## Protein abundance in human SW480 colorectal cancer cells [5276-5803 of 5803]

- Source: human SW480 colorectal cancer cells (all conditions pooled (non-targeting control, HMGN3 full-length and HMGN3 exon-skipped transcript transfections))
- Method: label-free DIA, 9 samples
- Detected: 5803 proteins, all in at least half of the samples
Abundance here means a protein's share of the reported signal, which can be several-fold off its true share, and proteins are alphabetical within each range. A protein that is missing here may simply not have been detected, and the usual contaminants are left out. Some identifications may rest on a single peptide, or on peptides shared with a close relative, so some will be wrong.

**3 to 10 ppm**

| gene name | name |
| --- | --- |
| ABCA2 | ATP-binding cassette sub-family A member 2 |
| ABCD4 | Lysosomal cobalamin transporter ABCD4 |
| ABHD3 | Phospholipase ABHD3 |
| ACAP2 | Arf-GAP with coiled-coil, ANK repeat and PH domain-containing protein 2 |
| ACVR1B | Activin receptor type-1B |
| ADAM22 | Disintegrin and metalloproteinase domain-containing protein 22 |
| ADCK1 | AarF domain-containing protein kinase 1 |
| ADCY6 | Adenylate cyclase type 6 |
| AGAP3 | Arf-GAP with GTPase, ANK repeat and PH domain-containing protein 3 |
| AGFG2 | Arf-GAP domain and FG repeat-containing protein 2 |
| AGGF1 | Angiogenic factor with G patch and FHA domains 1 |
| AGPAT5 | 1-acyl-sn-glycerol-3-phosphate acyltransferase epsilon |
| AIG1 | Androgen-induced gene 1 protein |
| AJUBA | LIM domain-containing protein ajuba |
| AKAP10 | A-kinase anchor protein 10, mitochondrial |
| ALAS1 | 5-aminolevulinate synthase, non-specific, mitochondrial |
| ALKBH1 | Nucleic acid dioxygenase ALKBH1 |
| ANGEL1 | Protein angel homolog 1 |
| AP1AR | AP-1 complex-associated regulatory protein |
| AP1S2 | AP-1 complex subunit sigma-2 |
| AP4M1 | AP-4 complex subunit mu-1 |
| AP5B1 | AP-5 complex subunit beta-1 |
| APH1A | Gamma-secretase subunit APH-1A |
| APOBEC3F | DNA dC->dU-editing enzyme APOBEC-3F |
| ARAF | Serine/threonine-protein kinase A-Raf |
| ARFGEF1 | Brefeldin A-inhibited guanine nucleotide-exchange protein 1 |
| ARHGAP12 | Rho GTPase-activating protein 12 |
| ARHGAP18 | Rho GTPase-activating protein 18 |
| ARHGAP26 | Rho GTPase-activating protein 26 |
| ARHGAP27 | Rho GTPase-activating protein 27 |
| ARHGAP45 | Rho GTPase-activating protein 45 |
| ARHGAP5 | Rho GTPase-activating protein 5 |
| ARHGEF40 | Rho guanine nucleotide exchange factor 40 |
| ARHGEF5 | Rho guanine nucleotide exchange factor 5 |
| ARID5B | AT-rich interactive domain-containing protein 5B |
| ARL2BP | ADP-ribosylation factor-like protein 2-binding protein |
| ARV1 | Protein ARV1 |
| ASCC2 | Activating signal cointegrator 1 complex subunit 2 |
| ATG13 | Autophagy-related protein 13 |
| ATG16L1 | Autophagy-related protein 16-1 |
| ATXN3 | Ataxin-3 |
| B3GALNT2 | UDP-GalNAc:beta-1,3-N-acetylgalactosaminyltransferase 2 |
| B3GNT2 | N-acetyllactosaminide beta-1,3-N-acetylglucosaminyltransferase 2 |
| B4GALT4 | Beta-1,4-galactosyltransferase 4 |
| B4GALT7 | Beta-1,4-galactosyltransferase 7 |
| BCR | Breakpoint cluster region protein |
| BEND3 | BEN domain-containing protein 3 |
| BICRA | BRD4-interacting chromatin-remodeling complex-associated protein |
| BIRC5 | Baculoviral IAP repeat-containing protein 5 |
| BMPR1A | Bone morphogenetic protein receptor type-1A |
| BMPR2 | Bone morphogenetic protein receptor type-2 |
| BOD1 | Biorientation of chromosomes in cell division protein 1 |
| BRAWNIN |  |
| BRCA2 | Breast cancer type 2 susceptibility protein |
| BRD9 | Bromodomain-containing protein 9 |
| BUB1 | Mitotic checkpoint serine/threonine-protein kinase BUB1 |
| C18orf21 | UPF0711 protein C18orf21 |
| C18orf25 |  |
| C1GALT1 | Glycoprotein-N-acetylgalactosamine 3-beta-galactosyltransferase 1 |
| C2CD2 | C2 domain-containing protein 2 |
| C5orf22 | UPF0489 protein C5orf22 |
| C5orf24 | UPF0461 protein C5orf24 |
| C6orf47 | Uncharacterized protein C6orf47 |
| CAMK2D | Calcium/calmodulin-dependent protein kinase type II subunit delta |
| CARMIL1 | F-actin-uncapping protein LRRC16A |
| CARMIL2 | Capping protein, Arp2/3 and myosin-I linker protein 2 |
| CASC3 | Protein CASC3 |
| CASKIN2 | Caskin-2 |
| CASP6 | Caspase-6 |
| CBX2 | Chromobox protein homolog 2 |
| CC2D1B | Coiled-coil and C2 domain-containing protein 1B |
| CCM2 | Cerebral cavernous malformations 2 protein |
| CCNB2 | G2/mitotic-specific cyclin-B2 |
| CCNL2 | Cyclin-L2 |
| CCNT2 | Cyclin-T2 |
| CCSER2 | Serine-rich coiled-coil domain-containing protein 2 |
| CDAN1 | Codanin-1 |
| CDC42EP1 | Cdc42 effector protein 1 |
| CDC42EP3 | Cdc42 effector protein 3 |
| CDC42EP4 | Cdc42 effector protein 4 |
| CDK11A | Cyclin-dependent kinase 11A |
| CDK2AP1 | Cyclin-dependent kinase 2-associated protein 1 |
| CDT1 | DNA replication factor Cdt1 |
| CDX2 | Homeobox protein CDX-2 |
| CEMIP | Cell migration-inducing and hyaluronan-binding protein |
| CENPH | Centromere protein H |
| CEP112 | Centrosomal protein of 112 kDa |
| CEP350 | Centrosome-associated protein 350 |
| CEP41 | Centrosomal protein of 41 kDa |
| CEP43 | Centrosomal protein 43 |
| CEP78 | Centrosomal protein of 78 kDa |
| CERT1 | Ceramide transfer protein |
| CFAP298 | Cilia- and flagella-associated protein 298 |
| CFAP410 | Cilia- and flagella-associated protein 410 |
| CFL2 | Cofilin-2 |
| CGN | Cingulin |
| CHCHD5 | Coiled-coil-helix-coiled-coil-helix domain-containing protein 5 |
| CHPF | Chondroitin sulfate synthase 2 |
| CIR1 | Corepressor interacting with RBPJ 1 |
| CISD3 | CDGSH iron-sulfur domain-containing protein 3, mitochondrial |
| CLOCK | Circadian locomoter output cycles protein kaput |
| CLYBL | Citramalyl-CoA lyase, mitochondrial |
| CNNM2 | Metal transporter CNNM2 |
| CNNM4 | Metal transporter CNNM4 |
| COMMD10 | COMM domain-containing protein 10 |
| COMMD6 | COMM domain-containing protein 6 |
| COMMD8 | COMM domain-containing protein 8 |
| CRCP | DNA-directed RNA polymerase III subunit RPC9 |
| CTH | Cystathionine gamma-lyase |
| CTNNAL1 | Alpha-catulin |
| CYB561 | Transmembrane ascorbate-dependent reductase CYB561 |
| CYP2U1 | Cytochrome P450 2U1 |
| DAAM1 | Disheveled-associated activator of morphogenesis 1 |
| DAB2IP | Disabled homolog 2-interacting protein |
| DCAF10 | DDB1- and CUL4-associated factor 10 |
| DCAF5 | DDB1- and CUL4-associated factor 5 |
| DEF6 | Differentially expressed in FDCP 6 homolog |
| DGKE | Diacylglycerol kinase epsilon |
| DIAPH2 | Protein diaphanous homolog 2 |
| DIPK2A | Divergent protein kinase domain 2A |
| DIS3L2 | DIS3-like exonuclease 2 |
| DLGAP5 | Disks large-associated protein 5 |
| DUS1L | tRNA-dihydrouridine(16/17) synthase [NAD(P)(+)]-like |
| DUS2 | tRNA-dihydrouridine(20) synthase [NAD(P)+]-like |
| DUSP11 | RNA/RNP complex-1-interacting phosphatase |
| DVL2 | Segment polarity protein dishevelled homolog DVL-2 |
| EFNB2 | Ephrin-B2 |
| EHBP1 | EH domain-binding protein 1 |
| EIF2AK3 | Eukaryotic translation initiation factor 2-alpha kinase 3 |
| EIF2AK4 | eIF-2-alpha kinase GCN2 |
| ELF2 | ETS-related transcription factor Elf-2 |
| ELMO2 | Engulfment and cell motility protein 2 |
| EPHA1 | Ephrin type-A receptor 1 |
| ERBB2 | Receptor tyrosine-protein kinase erbB-2 |
| ERCC4 | DNA repair endonuclease XPF |
| ERICH1 | Glutamate-rich protein 1 |
| ESCO2 | N-acetyltransferase ESCO2 |
| ESPL1 | Separin |
| FADS2 | Acyl-CoA 6-desaturase |
| FADS3 | Fatty acid desaturase 3 |
| FAM107B | Protein FAM107B |
| FAM111A | Serine protease FAM111A |
| FAM168A | Protein FAM168A |
| FANCE | Fanconi anemia group E protein |
| FBRS | Probable fibrosin-1 |
| FBXO21 | F-box only protein 21 |
| FBXO3 | F-box only protein 3 |
| FEM1B | Protein fem-1 homolog B |
| FERMT2 | Fermitin family homolog 2 |
| FLAD1 | FAD synthase |
| FMNL3 | Formin-like protein 3 |
| FNDC3B | Fibronectin type III domain-containing protein 3B |
| FOXJ2 | Forkhead box protein J2 |
| FOXQ1 | Forkhead box protein Q1 |
| FUNDC1 | FUN14 domain-containing protein 1 |
| FZD6 | Frizzled-6 |
| GAN | Gigaxonin |
| GCHFR | GTP cyclohydrolase 1 feedback regulatory protein |
| GDA | Guanine deaminase |
| GDPD1 | Lysophospholipase D GDPD1 |
| GGA1 | ADP-ribosylation factor-binding protein GGA1 |
| GLI3 | Transcriptional activator GLI3 |
| GNA14 | Guanine nucleotide-binding protein subunit alpha-14 |
| GNG10 | Guanine nucleotide-binding protein G(I)/G(S)/G(O) subunit gamma-10 |
| GOLPH3L | Golgi phosphoprotein 3-like |
| GUK1 | Guanylate kinase |
| HDDC3 | Guanosine-3',5'-bis(diphosphate) 3'-pyrophosphohydrolase MESH1 |
| HEXIM2 | Protein HEXIM2 |
| HIRA | Protein HIRA |
| HLA-E | HLA class I histocompatibility antigen, alpha chain E |
| HLA-F | HLA class I histocompatibility antigen, alpha chain F |
| HMG20B | SWI/SNF-related matrix-associated actin-dependent regulator of chromatin subfamily E member 1-related |
| HOMER1 | Homer protein homolog 1 |
| HOMEZ | Homeobox and leucine zipper protein Homez |
| HOXB8 | Homeobox protein Hox-B8 |
| HSP90AB2P | Putative heat shock protein HSP 90-beta 2 |
| HSPB11 |  |
| HUS1 | Checkpoint protein HUS1 |
| IFI35 | Interferon-induced 35 kDa protein |
| IFITM2 | Interferon-induced transmembrane protein 2 |
| IFT74 | Intraflagellar transport protein 74 homolog |
| IGFBP4 | Insulin-like growth factor-binding protein 4 |
| IL17RD | Interleukin-17 receptor D |
| ING1 | Inhibitor of growth protein 1 |
| INO80B | INO80 complex subunit B |
| INPP5F | Phosphatidylinositide phosphatase SAC2 |
| INSR | Insulin receptor |
| INTS9 | Integrator complex subunit 9 |
| IPO13 | Importin-13 |
| ISOC2 | Isochorismatase domain-containing protein 2 |
| ITCH | E3 ubiquitin-protein ligase Itchy homolog |
| ITGA1 | Integrin alpha-1 |
| ITGA7 | Integrin alpha-7 |
| ITPRIP | Inositol 1,4,5-trisphosphate receptor-interacting protein |
| ITSN2 | Intersectin-2 |
| JAK3 | Tyrosine-protein kinase JAK3 |
| JUN | Transcription factor Jun |
| KANSL3 | KAT8 regulatory NSL complex subunit 3 |
| KBTBD2 | Kelch repeat and BTB domain-containing protein 2 |
| KCTD15 | BTB/POZ domain-containing protein KCTD15 |
| KDM2B | Lysine-specific demethylase 2B |
| KDSR | 3-ketodihydrosphingosine reductase |
| KIF15 | Kinesin-like protein KIF15 |
| KIF16B | Kinesin-like protein KIF16B |
| KIF18B | Kinesin-like protein KIF18B |
| KIF3A | Kinesin-like protein KIF3A |
| KIF3B | Kinesin-like protein KIF3B |
| KIFAP3 | Kinesin-associated protein 3 |
| KLF13 | Krueppel-like factor 13 |
| KRIT1 | Krev interaction trapped protein 1 |
| KYAT1 | Kynurenine--oxoglutarate transaminase 1 |
| L3MBTL2 | Lethal(3)malignant brain tumor-like protein 2 |
| LBH | Protein LBH |
| LDLRAP1 | Low density lipoprotein receptor adapter protein 1 |
| LENG9 | Leukocyte receptor cluster member 9 |
| LIN54 | Protein lin-54 homolog |
| LIPA | Lysosomal acid lipase/cholesteryl ester hydrolase |
| LRRC41 | Leucine-rich repeat-containing protein 41 |
| LTBP3 | Latent-transforming growth factor beta-binding protein 3 |
| MALT1 | Mucosa-associated lymphoid tissue lymphoma translocation protein 1 |
| MAML1 | Mastermind-like protein 1 |
| MAP3K7 | Mitogen-activated protein kinase kinase kinase 7 |
| MAP4K3 | Mitogen-activated protein kinase kinase kinase kinase 3 |
| MAPKAPK3 | MAP kinase-activated protein kinase 3 |
| MARK3 | MAP/microtubule affinity-regulating kinase 3 |
| MARVELD2 | MARVEL domain-containing protein 2 |
| MBLAC2 | Acyl-coenzyme A thioesterase MBLAC2 |
| MCC | Colorectal mutant cancer protein |
| MCFD2 | Multiple coagulation factor deficiency protein 2 |
| MED31 | Mediator of RNA polymerase II transcription subunit 31 |
| MED6 | Mediator of RNA polymerase II transcription subunit 6 |
| MFSD8 | Major facilitator superfamily domain-containing protein 8 |
| MFSD9 | Major facilitator superfamily domain-containing protein 9 |
| MINDY3 | Ubiquitin carboxyl-terminal hydrolase MINDY-3 |
| MINPP1 | Multiple inositol polyphosphate phosphatase 1 |
| MIS18BP1 | Mis18-binding protein 1 |
| MKLN1 | Muskelin |
| MLLT6 | Protein AF-17 |
| MLST8 | Target of rapamycin complex subunit LST8 |
| MPI | Mannose-6-phosphate isomerase |
| MRPL10 | Large ribosomal subunit protein uL10m |
| MRPL33 | Large ribosomal subunit protein bL33m |
| MRPL52 | Large ribosomal subunit protein mL52 |
| MRS2 | Magnesium transporter MRS2 homolog, mitochondrial |
| MSMO1 | Methylsterol monooxygenase 1 |
| MSRA | Mitochondrial peptide methionine sulfoxide reductase |
| MTG2 | Mitochondrial ribosome-associated GTPase 2 |
| MTRF1L | Peptide chain release factor 1-like, mitochondrial |
| MTX3 | Metaxin-3 |
| MYD88 | Myeloid differentiation primary response protein MyD88 |
| NCDN | Neurochondrin |
| NDEL1 | Nuclear distribution protein nudE-like 1 |
| NEDD4L | E3 ubiquitin-protein ligase NEDD4-like |
| NEDD9 | Enhancer of filamentation 1 |
| NEIL1 | Endonuclease 8-like 1 |
| NEO1 | Neogenin |
| NEU3 | Sialidase-3 |
| NF2 | Merlin |
| NFATC2 | Nuclear factor of activated T-cells, cytoplasmic 2 |
| NHEJ1 | Non-homologous end-joining factor 1 |
| NKAPD1 | Uncharacterized protein NKAPD1 |
| NLRX1 | NLR family member X1 |
| NQO2 | Ribosyldihydronicotinamide dehydrogenase [quinone] |
| NRDE2 | Nuclear exosome regulator NRDE2 |
| NRP1 | Neuropilin-1 |
| NT5C3B | 7-methylguanosine phosphate-specific 5'-nucleotidase |
| NUBPL | Iron-sulfur cluster transfer protein NUBPL |
| NUDT2 | Bis(5'-nucleosyl)-tetraphosphatase [asymmetrical] |
| NUF2 | Kinetochore protein Nuf2 |
| OIP5 | Protein Mis18-beta |
| OPTN | Optineurin |
| OSBPL10 | Oxysterol-binding protein-related protein 10 |
| OTUD5 | OTU domain-containing protein 5 |
| PAFAH2 | Platelet-activating factor acetylhydrolase 2, cytoplasmic |
| PAPOLG | Poly(A) polymerase gamma |
| PARG | Poly(ADP-ribose) glycohydrolase |
| PCSK1N | ProSAAS |
| PCSK9 | Proprotein convertase subtilisin/kexin type 9 |
| PDCD2 | Programmed cell death protein 2 |
| PDCL | Phosducin-like protein |
| PDGFA | Platelet-derived growth factor subunit A |
| PDK2 | [Pyruvate dehydrogenase (acetyl-transferring)] kinase isozyme 2, mitochondrial |
| PDSS2 | All trans-polyprenyl-diphosphate synthase PDSS2 |
| PDZD2 | PDZ domain-containing protein 2 |
| PDZD8 | PDZ domain-containing protein 8 |
| PEAK1 | Inactive tyrosine-protein kinase PEAK1 |
| PEX3 | Peroxisomal biogenesis factor 3 |
| PHF21A | PHD finger protein 21A |
| PHLDA3 | Pleckstrin homology-like domain family A member 3 |
| PHLDB3 | Pleckstrin homology-like domain family B member 3 |
| PHPT1 | 14 kDa phosphohistidine phosphatase |
| PIBF1 | Progesterone-induced-blocking factor 1 |
| PJA1 | E3 ubiquitin-protein ligase Praja-1 |
| PLD2 | Phospholipase D2 |
| PLEKHO2 | Pleckstrin homology domain-containing family O member 2 |
| PNPLA4 | Patatin-like phospholipase domain-containing protein 4 |
| POGK | Pogo transposable element with KRAB domain |
| POLR2M |  |
| POLR3B | DNA-directed RNA polymerase III subunit RPC2 |
| POLR3H | DNA-directed RNA polymerase III subunit RPC8 |
| POMGNT1 | Protein O-linked-mannose beta-1,2-N-acetylglucosaminyltransferase 1 |
| PPP3CB | Serine/threonine-protein phosphatase 2B catalytic subunit beta isoform |
| PREPL | Prolyl endopeptidase-like |
| PROX1 | Prospero homeobox protein 1 |
| PRUNE1 | Exopolyphosphatase PRUNE1 |
| PSMC3IP | Homologous-pairing protein 2 homolog |
| PSMG4 | Proteasome assembly chaperone 4 |
| PSRC1 | Proline/serine-rich coiled-coil protein 1 |
| PTK2 | Focal adhesion kinase 1 |
| PTPN9 | Tyrosine-protein phosphatase non-receptor type 9 |
| PXK | PX domain-containing protein kinase-like protein |
| PXMP4 | Peroxisomal membrane protein 4 |
| R3HDM1 | R3H domain-containing protein 1 |
| RAB39B | Ras-related protein Rab-39B |
| RASA1 | Ras GTPase-activating protein 1 |
| RASA3 | Ras GTPase-activating protein 3 |
| RAVER2 | Ribonucleoprotein PTB-binding 2 |
| RB1CC1 | RB1-inducible coiled-coil protein 1 |
| RBL2 | Retinoblastoma-like protein 2 |
| RCN3 | Reticulocalbin-3 |
| RCOR3 | REST corepressor 3 |
| RELB | Transcription factor RelB |
| RETREG2 | Reticulophagy regulator 2 |
| RHOC | Rho-related GTP-binding protein RhoC |
| RHOD | Rho-related GTP-binding protein RhoD |
| RIPK1 | Receptor-interacting serine/threonine-protein kinase 1 |
| RLIM | E3 ubiquitin-protein ligase RLIM |
| RMI1 | RecQ-mediated genome instability protein 1 |
| RNF169 | E3 ubiquitin-protein ligase RNF169 |
| RNF181 | E3 ubiquitin-protein ligase RNF181 |
| RNF220 | E3 ubiquitin-protein ligase RNF220 |
| RNPC3 | RNA-binding region-containing protein 3 |
| RPAIN | RPA-interacting protein |
| RPS6KA5 | Ribosomal protein S6 kinase alpha-5 |
| RPSA | Small ribosomal subunit protein uS2 |
| RPTOR | Regulatory-associated protein of mTOR |
| RRAGA | Ras-related GTP-binding protein A |
| SAP30 | Histone deacetylase complex subunit SAP30 |
| SARDH | Sarcosine dehydrogenase, mitochondrial |
| SCLY | Selenocysteine lyase |
| SCRN2 | Secernin-2 |
| SDHC | Succinate dehydrogenase cytochrome b560 subunit, mitochondrial |
| SEL1L3 | Protein sel-1 homolog 3 |
| SELENOF | Selenoprotein F |
| SELENON | Selenoprotein N |
| SENP1 | Sentrin-specific protease 1 |
| SENP2 | Sentrin-specific protease 2 |
| SFXN2 | Sideroflexin-2 |
| SH3BGRL | Adapter SH3BGRL |
| SIKE1 | Suppressor of IKBKE 1 |
| SIRT6 | NAD-dependent protein deacylase sirtuin-6 |
| SKA3 | Spindle and kinetochore-associated protein 3 |
| SLC25A28 | Mitoferrin-2 |
| SLC25A43 | Solute carrier family 25 member 43 |
| SLC2A6 | Solute carrier family 2, facilitated glucose transporter member 6 |
| SLC35A1 | CMP-sialic acid transporter |
| SLC35F2 | Solute carrier family 35 member F2 |
| SLC39A9 | Zinc transporter ZIP9 |
| SLC43A3 | Equilibrative nucleobase transporter 1 |
| SLC7A6 | Y+L amino acid transporter 2 |
| SLC7A8 | Large neutral amino acids transporter small subunit 2 |
| SLC9A1 | Sodium/hydrogen exchanger 1 |
| SMAD5 | Mothers against decapentaplegic homolog 5 |
| SMARCAD1 | SWI/SNF-related matrix-associated actin-dependent regulator of chromatin subfamily A containing DEAD/H box 1 |
| SMG1 | Serine/threonine-protein kinase SMG1 |
| SMIM7 | Small integral membrane protein 7 |
| SMYD3 | Histone-lysine N-methyltransferase SMYD3 |
| SMYD5 | Protein-lysine N-trimethyltransferase SMYD5 |
| SOGA1 |  |
| SP100 | Nuclear autoantigen Sp-100 |
| SP2 | Transcription factor Sp2 |
| SPATA5L1 |  |
| SPIRE1 | Protein spire homolog 1 |
| SRP19 | Signal recognition particle 19 kDa protein |
| SS18L2 | SS18-like protein 2 |
| STEAP3 | Metalloreductase STEAP3 |
| STK38 | Serine/threonine-protein kinase 38 |
| SUPT20H | Transcription factor SPT20 homolog |
| SUV39H1 | Histone-lysine N-methyltransferase SUV39H1 |
| TAF1C | TATA box-binding protein-associated factor RNA polymerase I subunit C |
| TBC1D9B | TBC1 domain family member 9B |
| TBX3 | T-box transcription factor TBX3 |
| TCEAL1 | Transcription elongation factor A protein-like 1 |
| TCEAL3 | Transcription elongation factor A protein-like 3 |
| TCIRG1 | V-type proton ATPase 116 kDa subunit a 3 |
| TERF1 | Telomeric repeat-binding factor 1 |
| TEX2 | Testis-expressed protein 2 |
| THAP12 | 52 kDa repressor of the inhibitor of the protein kinase |
| THAP4 | Peroxynitrite isomerase THAP4 |
| TIMP2 | Metalloproteinase inhibitor 2 |
| TLK1 | Serine/threonine-protein kinase tousled-like 1 |
| TMBIM6 | Bax inhibitor 1 |
| TMEM128 | Transmembrane protein 128 |
| TMEM131 | Transmembrane protein 131 |
| TMEM222 | Transmembrane protein 222 |
| TMEM50A | Transmembrane protein 50A |
| TNFRSF10D | Tumor necrosis factor receptor superfamily member 10D |
| TNRC6A | Trinucleotide repeat-containing gene 6A protein |
| TNRC6B | Trinucleotide repeat-containing gene 6B protein |
| TNS2 | Tensin-2 |
| TOPBP1 | DNA topoisomerase 2-binding protein 1 |
| TOR2A |  |
| TP53BP2 | Apoptosis-stimulating of p53 protein 2 |
| TP53I11 | Tumor protein p53-inducible protein 11 |
| TPCN1 | Two pore channel protein 1 |
| TPD52L1 | Tumor protein D53 |
| TRAF2 | TNF receptor-associated factor 2 |
| TRAPPC12 | Trafficking protein particle complex subunit 12 |
| TRAPPC4 | Trafficking protein particle complex subunit 4 |
| TRIAP1 | TP53-regulated inhibitor of apoptosis 1 |
| TRIM32 | E3 ubiquitin-protein ligase TRIM32 |
| TRIT1 | tRNA dimethylallyltransferase |
| TRPM4 | Transient receptor potential cation channel subfamily M member 4 |
| TRPV4 | Transient receptor potential cation channel subfamily V member 4 |
| TSPAN15 | Tetraspanin-15 |
| TSPYL2 | Testis-specific Y-encoded-like protein 2 |
| TSR3 | 18S rRNA aminocarboxypropyltransferase |
| TTC26 |  |
| TTK | Dual specificity protein kinase TTK |
| TUBGCP6 | Gamma-tubulin complex component 6 |
| TWNK | Twinkle mtDNA helicase |
| TXN2 | Thioredoxin, mitochondrial |
| TXNDC15 | Thioredoxin domain-containing protein 15 |
| TXNDC9 | Thioredoxin domain-containing protein 9 |
| TYW1 | S-adenosyl-L-methionine-dependent tRNA 4-demethylwyosine synthase TYW1 |
| UAP1 | UDP-N-acetylhexosamine pyrophosphorylase |
| UBR3 | E3 ubiquitin-protein ligase UBR3 |
| UCKL1 | Uridine-cytidine kinase-like 1 |
| UHRF1BP1 |  |
| USP16 | Ubiquitin carboxyl-terminal hydrolase 16 |
| USP42 | Ubiquitin carboxyl-terminal hydrolase 42 |
| VAMP4 | Vesicle-associated membrane protein 4 |
| VEZT | Vezatin |
| VGLL4 | Transcription cofactor vestigial-like protein 4 |
| VIPAS39 | Spermatogenesis-defective protein 39 homolog |
| VLDLR | Very low-density lipoprotein receptor |
| VPS37A | Vacuolar protein sorting-associated protein 37A |
| VRK3 | Serine/threonine-protein kinase VRK3 |
| VSIG10 | V-set and immunoglobulin domain-containing protein 10 |
| WASF1 | Actin-binding protein WASF1 |
| WASH6P | WAS protein family homolog 6 |
| WASHC2A | WASH complex subunit 2A |
| WDR62 | WD repeat-containing protein 62 |
| WDR81 | WD repeat-containing protein 81 |
| WFDC2 | WAP four-disulfide core domain protein 2 |
| WWP2 | NEDD4-like E3 ubiquitin-protein ligase WWP2 |
| YJU2 | Splicing factor YJU2 |
| ZC3H8 | Zinc finger CCCH domain-containing protein 8 |
| ZFHX3 | Zinc finger homeobox protein 3 |
| ZFPM1 | Zinc finger protein ZFPM1 |
| ZHX3 | Zinc fingers and homeoboxes protein 3 |
| ZNF48 | Zinc finger protein 48 |
| ZNF525 | Zinc finger protein 525 |
| ZNF644 | Zinc finger protein 644 |
| ZNF800 | Zinc finger protein 800 |
| ZNF827 | Zinc finger protein 827 |
| ZNFX1 | NFX1-type zinc finger-containing protein 1 |
| ZNHIT6 | Box C/D snoRNA protein 1 |

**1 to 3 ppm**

| gene | name |
| --- | --- |
| ADNP2 | Activity-dependent neuroprotector homeobox protein 2 |
| ATG101 | Autophagy-related protein 101 |
| AVEN | Cell death regulator Aven |
| B4GALT3 | Beta-1,4-galactosyltransferase 3 |
| CABIN1 | Calcineurin-binding protein cabin-1 |
| CACUL1 | CDK2-associated and cullin domain-containing protein 1 |
| CCNDBP1 | Cyclin-D1-binding protein 1 |
| CDK17 | Cyclin-dependent kinase 17 |
| CDKN1B | Cyclin-dependent kinase inhibitor 1B |
| COL11A2 | Collagen alpha-2(XI) chain |
| CRELD1 | Protein disulfide isomerase CRELD1 |
| DDX19B | ATP-dependent RNA helicase DDX19B |
| DGAT1 | Diacylglycerol O-acyltransferase 1 |
| DNAJC21 | DnaJ homolog subfamily C member 21 |
| DOP1B | Protein DOP1B |
| DPY19L3 | Protein C-mannosyl-transferase DPY19L3 |
| FAM210B | Protein FAM210B, mitochondrial |
| FAM89B | Leucine repeat adapter protein 25 |
| FHIP1B | FHF complex subunit HOOK-interacting protein 1B |
| FOXO3 | Forkhead box protein O3 |
| GALNT10 | Polypeptide N-acetylgalactosaminyltransferase 10 |
| GPAT4 | Glycerol-3-phosphate acyltransferase 4 |
| GSPT2 | Eukaryotic peptide chain release factor GTP-binding subunit ERF3B |
| HLCS | Biotin--protein ligase |
| IFNGR1 | Interferon gamma receptor 1 |
| KIAA1191 | Putative monooxygenase p33MONOX |
| KLRG2 | Killer cell lectin-like receptor subfamily G member 2 |
| KMT2E | Inactive histone-lysine N-methyltransferase 2E |
| LCN2 | Neutrophil gelatinase-associated lipocalin |
| LTBR | Tumor necrosis factor receptor superfamily member 3 |
| LTN1 | E3 ubiquitin-protein ligase listerin |
| MADD | MAP kinase-activating death domain protein |
| MED11 | Mediator of RNA polymerase II transcription subunit 11 |
| MED19 | Mediator of RNA polymerase II transcription subunit 19 |
| MED27 | Mediator of RNA polymerase II transcription subunit 27 |
| MOV10L1 | RNA helicase Mov10l1 |
| MTRES1 | Mitochondrial transcription rescue factor 1 |
| NAA16 | N-alpha-acetyltransferase 16, NatA auxiliary subunit |
| NEK3 | Serine/threonine-protein kinase Nek3 |
| NEURL4 | Neuralized-like protein 4 |
| NIBAN1 | Protein Niban 1 |
| PJA2 | E3 ubiquitin-protein ligase Praja-2 |
| PLSCR1 | Phospholipid scramblase 1 |
| POM121 | Nuclear envelope pore membrane protein POM 121 |
| PSEN2 | Presenilin-2 |
| PTPN18 | Tyrosine-protein phosphatase non-receptor type 18 |
| RALBP1 | RalA-binding protein 1 |
| RNF168 | E3 ubiquitin-protein ligase RNF168 |
| RUNX3 | Runt-related transcription factor 3 |
| SAV1 | Protein salvador homolog 1 |
| SC5D | Lathosterol oxidase |
| SCAI | Protein SCAI |
| SEMA6B | Semaphorin-6B |
| SHB | SH2 domain-containing adapter protein B |
| SKIDA1 | SKI/DACH domain-containing protein 1 |
| SKIL | Ski-like protein |
| SLX4IP | Protein SLX4IP |
| ST7 | Suppressor of tumorigenicity 7 protein |
| STX2 | Syntaxin-2 |
| TMEM139 | Transmembrane protein 139 |
| TSC1 | Hamartin |
| UBXN8 | UBX domain-containing protein 8 |
| USP12 | Ubiquitin carboxyl-terminal hydrolase 12 |
| WDR45 | WD repeat domain phosphoinositide-interacting protein 4 |
| WDTC1 | WD and tetratricopeptide repeats protein 1 |
| ZBTB1 | Zinc finger and BTB domain-containing protein 1 |
| ZCCHC7 | Zinc finger CCHC domain-containing protein 7 |
| ZNF451 | E3 SUMO-protein ligase ZNF451 |
| ZYG11B | Protein zyg-11 homolog B |
| ZZEF1 | Zinc finger ZZ-type and EF-hand domain-containing protein 1 |